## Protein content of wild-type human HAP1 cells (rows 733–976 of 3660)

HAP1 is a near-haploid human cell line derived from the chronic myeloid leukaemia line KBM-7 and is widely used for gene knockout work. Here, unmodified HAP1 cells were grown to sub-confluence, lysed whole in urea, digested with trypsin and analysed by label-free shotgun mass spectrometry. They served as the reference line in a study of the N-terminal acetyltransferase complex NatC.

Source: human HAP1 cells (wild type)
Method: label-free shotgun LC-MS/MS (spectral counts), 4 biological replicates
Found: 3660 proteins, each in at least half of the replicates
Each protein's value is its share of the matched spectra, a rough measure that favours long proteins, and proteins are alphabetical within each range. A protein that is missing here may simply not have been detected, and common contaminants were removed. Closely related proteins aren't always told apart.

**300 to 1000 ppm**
Gene,Accession,Name
ACAD9,Q9H845,"Complex I assembly factor ACAD9, mitochondrial"
ACAT2,Q9BWD1,"Acetyl-CoA acetyltransferase, cytosolic"
ACTL6B/ACTL6A,O94805,Actin-like protein 6B
ACTR2,P61160,Actin-related protein 2
ADNP,Q9H2P0,Activity-dependent neuroprotector homeobox protein
ADSL,P30566,Adenylosuccinate lyase
AFG3L2,Q9Y4W6,Mitochondrial inner membrane m-AAA protease component AFG3L2
AHSA1,O95433,Activator of 90 kDa heat shock protein ATPase homolog 1
ALDH9A1,P49189,4-trimethylaminobutyraldehyde dehydrogenase
ANP32B,Q92688,Acidic leucine-rich nuclear phosphoprotein 32 family member B
AP2A1,O95782,AP-2 complex subunit alpha-1
APEX1,P27695,DNA repair nuclease/redox regulator APEX1
APRT,P07741,Adenine phosphoribosyltransferase
ARHGDIA,P52565,Rho GDP-dissociation inhibitor 1
ARID1A,O14497,AT-rich interactive domain-containing protein 1A
ARMT1,Q9H993,Damage-control phosphatase ARMT1
ATAD3A,Q9NVI7,ATPase family AAA domain-containing protein 3A
ATL3,Q6DD88,Atlastin-3
ATP5PD,O75947,"ATP synthase peripheral stalk subunit d, mitochondrial"
ATP6V1B1/ATP6V1B2,P15313,"V-type proton ATPase subunit B, kidney isoform"
BASP1,P80723,Brain acid soluble protein 1
BAZ2A,Q9UIF9,Bromodomain adjacent to zinc finger domain protein 2A
BCLAF1,Q9NYF8,Bcl-2-associated transcription factor 1
BIRC6,Q9NR09,Dual E2 ubiquitin-conjugating enzyme/E3 ubiquitin-protein ligase BIRC6
BRIX1,Q8TDN6,Ribosome biogenesis protein BRX1 homolog
BZW2,Q9Y6E2,eIF5-mimic protein 1
CAPNS1,P04632,Calpain small subunit 1
CAPZB,P47756,F-actin-capping protein subunit beta
CBS,P35520,Cystathionine beta-synthase
CCAR1,Q8IX12,Cell division cycle and apoptosis regulator protein 1
CDCA2,Q69YH5,Cell division cycle-associated protein 2
CDK1/CDK16/CDK17/…,P06493,Cyclin-dependent kinase 1
CELF1,Q92879,CUGBP Elav-like family member 1
CNN1/CNN3,P51911,Calponin-1
COPE,O14579,Coatomer subunit epsilon
COPS4,Q9BT78,COP9 signalosome complex subunit 4
COX5A,P20674,"Cytochrome c oxidase subunit 5A, mitochondrial"
CPNE3/CPNE6/CPNE9/…,O75131,Copine-3
CPSF3,Q9UKF6,Cleavage and polyadenylation specificity factor subunit 3
CPT2,P23786,"Carnitine O-palmitoyltransferase 2, mitochondrial"
CSNK2B,P67870,Casein kinase II subunit beta
CTBP1,Q13363,C-terminal-binding protein 1
CTBP2,P56545,C-terminal-binding protein 2
CTNNBL1,Q8WYA6,Beta-catenin-like protein 1
CTR9,Q6PD62,RNA polymerase-associated protein CTR9 homolog
CTSD,P07339,Cathepsin D
CTTN,Q14247,Src substrate cortactin
CYC1,P08574,"Cytochrome c1, heme protein, mitochondrial"
DCTPP1,Q9H773,dCTP pyrophosphatase 1
DDX24,Q9GZR7,ATP-dependent RNA helicase DDX24
DDX50,Q9BQ39,ATP-dependent RNA helicase DDX50
DHTKD1,Q96HY7,2-oxoadipate dehydrogenase complex component E1
DLST,P36957,"Dihydrolipoyllysine-residue succinyltransferase component of 2-oxoglutarate dehydrogenase complex, mitochondrial"
DNAAF5,Q86Y56,Dynein axonemal assembly factor 5
DNAJB11,Q9UBS4,DnaJ homolog subfamily B member 11
DNM2/DNM1,P50570,Dynamin-2
DPYSL5,Q9BPU6,Dihydropyrimidinase-related protein 5
DRG1,Q9Y295,Developmentally-regulated GTP-binding protein 1
DSG2,Q14126,Desmoglein-2
ECI1,P42126,"Enoyl-CoA delta isomerase 1, mitochondrial"
EIF2S2,P20042,Eukaryotic translation initiation factor 2 subunit 2
EIF3H,O15372,Eukaryotic translation initiation factor 3 subunit H
EIF3J,O75822,Eukaryotic translation initiation factor 3 subunit J
EIF4B,P23588,Eukaryotic translation initiation factor 4B
ELAC2,Q9BQ52,Zinc phosphodiesterase ELAC protein 2
EPB41/EPB41L1,P11171,Protein 4.1
ESD,P10768,S-formylglutathione hydrolase
FDPS,P14324,Farnesyl pyrophosphate synthase
FLOT1,O75955,Flotillin-1
G6PD,P11413,Glucose-6-phosphate 1-dehydrogenase
GEMIN4,P57678,Gem-associated protein 4
GFPT1,Q06210,Glutamine--fructose-6-phosphate aminotransferase [isomerizing] 1
GGH,Q92820,Gamma-glutamyl hydrolase
GLG1,Q92896,Golgi apparatus protein 1
GLRX3,O76003,Glutaredoxin-3
GLS,O94925,"Glutaminase kidney isoform, mitochondrial"
GNL3,Q9BVP2,Guanine nucleotide-binding protein-like 3
HDAC1,Q13547,Histone deacetylase 1
HMGB1P1/HMGB1/SP100,B2RPK0,High mobility group protein B1-like 1
HMGN5,P82970,High mobility group nucleosome-binding domain-containing protein 5
HPRT1/PRTFDC1,P00492,Hypoxanthine-guanine phosphoribosyltransferase
HSPB1,P04792,Heat shock protein beta-1
HSPE1,P61604,"10 kDa heat shock protein, mitochondrial"
IDH3G,P51553,"Isocitrate dehydrogenase [NAD] subunit gamma, mitochondrial"
IK,Q13123,Protein Red
INTS1,Q8N201,Integrator complex subunit 1
INTS3,Q68E01,Integrator complex subunit 3
IPO11,Q9UI26,Importin-11
IPO9,Q96P70,Importin-9
IQGAP2,Q13576,Ras GTPase-activating-like protein IQGAP2
ITGB1,P05556,Integrin beta-1
JPT1,Q9UK76,Jupiter microtubule associated homolog 1
KIF11,P52732,Kinesin-like protein KIF11
KIF4A/KIF4B/KIF6,O95239,Chromosome-associated kinesin KIF4A
KPNA1,P52294,Importin subunit alpha-5
LARS2,Q15031,"Leucine--tRNA ligase, mitochondrial"
LAS1L,Q9Y4W2,Ribosomal biogenesis protein LAS1L
LMAN1,P49257,Protein ERGIC-53
LMAN2,Q12907,Vesicular integral-membrane protein VIP36
LUC7L3,O95232,Luc7-like protein 3
MAP2K1,Q02750,Dual specificity mitogen-activated protein kinase kinase 1
MARCKS,P29966,Myristoylated alanine-rich C-kinase substrate
METAP1,P53582,Methionine aminopeptidase 1
MIPEP,Q99797,Mitochondrial intermediate peptidase
MMS19,Q96T76,MMS19 nucleotide excision repair protein homolog
MRI1,Q9BV20,Methylthioribose-1-phosphate isomerase
MRPL12,P52815,Large ribosomal subunit protein bL12m
MSH2,P43246,DNA mismatch repair protein Msh2
NAPA/NAPB,P54920,Alpha-soluble NSF attachment protein
NCAPD3,P42695,Condensin-2 complex subunit D3
NDUFA9,Q16795,"NADH dehydrogenase [ubiquinone] 1 alpha subcomplex subunit 9, mitochondrial"
NDUFS2,O75306,"NADH dehydrogenase [ubiquinone] iron-sulfur protein 2, mitochondrial"
NHP2,Q9NX24,H/ACA ribonucleoprotein complex subunit 2
NIFK,Q9BYG3,MKI67 FHA domain-interacting nucleolar phosphoprotein
NIPSNAP1,Q9BPW8,Protein NipSnap homolog 1
NME2P1/NME2,O60361,Putative nucleoside diphosphate kinase
NOC3L,Q8WTT2,Nucleolar complex protein 3 homolog
NOL9,Q5SY16,Polynucleotide 5'-hydroxyl-kinase NOL9
NPM3,O75607,Nucleoplasmin-3
NUP37,Q8NFH4,Nucleoporin Nup37
NUP50,Q9UKX7,Nuclear pore complex protein Nup50
NUP54,Q7Z3B4,Nucleoporin p54
NUP88,Q99567,Nuclear pore complex protein Nup88
OLA1,Q9NTK5,Obg-like ATPase 1
PABPC4,Q13310,Polyadenylate-binding protein 4
PDLIM1,O00151,PDZ and LIM domain protein 1
PGM2,Q96G03,Phosphopentomutase
PHF6,Q8IWS0,PHD finger protein 6
PITRM1,Q5JRX3,"Presequence protease, mitochondrial"
PLK1,P53350,Serine/threonine-protein kinase PLK1
PLRG1,O43660,Pleiotropic regulator 1
PNP,P00491,Purine nucleoside phosphorylase
POLDIP2,Q9Y2S7,Polymerase delta-interacting protein 2
PPP2CB,P62714,Serine/threonine-protein phosphatase 2A catalytic subunit beta isoform
PPP2R2A/PPP2R2B/PPP2R2D/…,P63151,Serine/threonine-protein phosphatase 2A 55 kDa regulatory subunit B alpha isoform
PRPF3,O43395,U4/U6 small nuclear ribonucleoprotein Prp3
PRPF4,O43172,U4/U6 small nuclear ribonucleoprotein Prp4
PSIP1,O75475,PC4 and SFRS1-interacting protein
PSMB1,P20618,Proteasome subunit beta type-1
PSMB5,P28074,Proteasome subunit beta type-5
PSMC1,P62191,26S proteasome regulatory subunit 4
PSMC2,P35998,26S proteasome regulatory subunit 7
PSMD6,Q15008,26S proteasome non-ATPase regulatory subunit 6
PSMD8,P48556,26S proteasome non-ATPase regulatory subunit 8
PTBP2,Q9UKA9,Polypyrimidine tract-binding protein 2
PTCD3,Q96EY7,Small ribosomal subunit protein mS39
RAB11B,Q15907,Ras-related protein Rab-11B
RAE1,P78406,mRNA export factor RAE1
RANBP1/PKIB,P43487,Ran-specific GTPase-activating protein
RHOA,P61586,Transforming protein RhoA
RPF2,Q9H7B2,Ribosome production factor 2 homolog
RPL13A/RPL13AP3,P40429,Large ribosomal subunit protein uL13
RPL17,P18621,Large ribosomal subunit protein uL22
RPL18,Q07020,Large ribosomal subunit protein eL18
RPL18A,Q02543,Large ribosomal subunit protein eL20
RPL23,P62829,Large ribosomal subunit protein uL14
RPLP2,P05387,Large ribosomal subunit protein P2
RPS11,P62280,Small ribosomal subunit protein uS17
RPS9,P46781,Small ribosomal subunit protein uS4
RTRAF,Q9Y224,"RNA transcription, translation and transport factor protein"
SAMHD1,Q9Y3Z3,Deoxynucleoside triphosphate triphosphohydrolase SAMHD1
SAR1A,Q9NR31,Small COPII coat GTPase SAR1A
SEC31A,O94979,Protein transport protein Sec31A
SEPTIN11,Q9NVA2,Septin-11
SEPTIN2,Q15019,Septin-2
SF3B4,Q15427,Splicing factor 3B subunit 4
SKP1,P63208,S-phase kinase-associated protein 1
SLC16A1,P53985,Monocarboxylate transporter 1
SLC25A1,P53007,"Tricarboxylate transport protein, mitochondrial"
SNRPD2,P62316,Small nuclear ribonucleoprotein Sm D2
SNRPD3,P62318,Small nuclear ribonucleoprotein Sm D3
SNU13,P55769,NHP2-like protein 1
SNW1,Q13573,SNW domain-containing protein 1
SRP68,Q9UHB9,Signal recognition particle subunit SRP68
SRPK1,Q96SB4,SRSF protein kinase 1
SRPRB,Q9Y5M8,Signal recognition particle receptor subunit beta
SRSF6,Q13247,Serine/arginine-rich splicing factor 6
STAT3,P40763,Signal transducer and activator of transcription 3
SUCLA2,Q9P2R7,"Succinate--CoA ligase [ADP-forming] subunit beta, mitochondrial"
SUCLG2,Q96I99,"Succinate--CoA ligase [GDP-forming] subunit beta, mitochondrial"
SYMPK,Q92797,Symplekin
TACO1,Q9BSH4,Translational activator of cytochrome c oxidase 1
TM9SF2,Q99805,Transmembrane 9 superfamily member 2
TPX2,Q9ULW0,Targeting protein for Xklp2
TRA2B,P62995,Transformer-2 protein homolog beta
TRIP13,Q15645,Pachytene checkpoint protein 2 homolog
TTLL12,Q14166,Tubulin--tyrosine ligase-like protein 12
TUBA1C,Q9BQE3,Tubulin alpha-1C chain
UBR5,O95071,E3 ubiquitin-protein ligase UBR5
UBTF,P17480,Nucleolar transcription factor 1
UBXN1,Q04323,UBX domain-containing protein 1
USO1,O60763,General vesicular transport factor p115
USP5,P45974,Ubiquitin carboxyl-terminal hydrolase 5
VAT1,Q99536,Synaptic vesicle membrane protein VAT-1 homolog
VDAC3,Q9Y277,Non-selective voltage-gated ion channel VDAC3
WDR18,Q9BV38,WD repeat-containing protein 18
WDR3,Q9UNX4,WD repeat-containing protein 3
WDR75,Q8IWA0,WD repeat-containing protein 75
XAB2,Q9HCS7,Pre-mRNA-splicing factor SYF1
YARS2,Q9Y2Z4,"Tyrosine--tRNA ligase, mitochondrial"
YBX1,P67809,Y-box-binding protein 1
YWHAH,Q04917,14-3-3 protein eta
YWHAQ,P27348,14-3-3 protein theta
ZNF512,Q96ME7,Zinc finger protein 512

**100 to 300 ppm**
Symbol,Protein id,Description
ABCB7,O75027,"Iron-sulfur clusters transporter ABCB7, mitochondrial"
AKR1B15/AKR1B1,C9JRZ8,Aldo-keto reductase family 1 member B15
ANP32E,Q9BTT0,Acidic leucine-rich nuclear phosphoprotein 32 family member E
CARS1,P49589,"Cysteine--tRNA ligase, cytoplasmic"
CD276,Q5ZPR3,CD276 antigen
CDV3,Q9UKY7,Protein CDV3 homolog
CLPTM1,O96005,Putative lipid scramblase CLPTM1
CTPS1,P17812,CTP synthase 1
CUL4B,Q13620,Cullin-4B
DDX27,Q96GQ7,Probable ATP-dependent RNA helicase DDX27
DNM1L,O00429,Dynamin-1-like protein
EIF3G,O75821,Eukaryotic translation initiation factor 3 subunit G
EIF4H,Q15056,Eukaryotic translation initiation factor 4H
EIF6,P56537,Eukaryotic translation initiation factor 6
FADS2,O95864,Acyl-CoA 6-desaturase
FANCD2,Q9BXW9,Fanconi anemia group D2 protein
HNRNPAB,Q99729,Heterogeneous nuclear ribonucleoprotein A/B
IDI1,Q13907,Isopentenyl-diphosphate Delta-isomerase 1
LUC7L2,Q9Y383,Putative RNA-binding protein Luc7-like 2
MSH6,P52701,DNA mismatch repair protein Msh6
OPA1,O60313,"Dynamin-like GTPase OPA1, mitochondrial"
OTUB1,Q96FW1,Ubiquitin thioesterase OTUB1
PDE12,Q6L8Q7,"2',5'-phosphodiesterase 12"
PGAM5,Q96HS1,"Serine/threonine-protein phosphatase PGAM5, mitochondrial"
PRPF31,Q8WWY3,U4/U6 small nuclear ribonucleoprotein Prp31
PTMA,P06454,Prothymosin alpha
RAD23B,P54727,UV excision repair protein RAD23 homolog B
RAVER1,Q8IY67,Ribonucleoprotein PTB-binding 1
RHOT2,Q8IXI1,Mitochondrial Rho GTPase 2
RPL12,P30050,Large ribosomal subunit protein uL11
RPL13,P26373,Large ribosomal subunit protein eL13
RPL7L1,Q6DKI1,Ribosomal protein uL30-like
SART1,O43290,U4/U6.U5 tri-snRNP-associated protein 1
SMS,P52788,Spermine synthase
SRRM1,Q8IYB3,Serine/arginine repetitive matrix protein 1
SUGP2,Q8IX01,SURP and G-patch domain-containing protein 2
TMEM33,P57088,Transmembrane protein 33
TUBB2B,Q9BVA1,Tubulin beta-2B chain
UBB/UBC/RPS27A/…,P0CG47,Polyubiquitin-B
UTP6,Q9NYH9,U3 small nucleolar RNA-associated protein 6 homolog